Pancreatic progenitor cell differentiation and proliferation factor B (ppdpfb) in Danio rerio [Q6PBI2]

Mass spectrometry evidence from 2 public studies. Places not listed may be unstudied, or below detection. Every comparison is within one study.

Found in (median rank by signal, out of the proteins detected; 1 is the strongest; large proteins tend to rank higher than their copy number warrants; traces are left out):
- larval trunk: #2900 of 5700 (1 study)
- PAC2 cells: #4300 of 6400 (1 study)

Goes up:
- day 14 (stationary phase) vs day 8 (exponential phase) [zebrafish PAC2 embryonic cell line cultured cells]: 2-fold (n=4)
- day 28 (late stationary phase) vs day 4 (early exponential phase) [zebrafish PAC2 embryonic cell line cultured cells]: 4.9-fold (n=3)
- day 18 (early stationary phase) vs day 7 (mid-exponential phase) [zebrafish PAC2 embryonic cell line cultured cells]: 2.1-fold (n=3)